**Homo sapiens SPACDR (Sperm acrosome developmental regulator)**

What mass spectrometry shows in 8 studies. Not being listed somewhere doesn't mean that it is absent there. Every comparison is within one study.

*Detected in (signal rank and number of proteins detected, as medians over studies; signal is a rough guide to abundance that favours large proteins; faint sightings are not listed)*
• sperm | rank 150 of 3300 (8 studies, middle half 60 to 280)
• semen | rank 650 of 1800 (1 study)
• seminal plasma | rank 510 of 780 (1 study)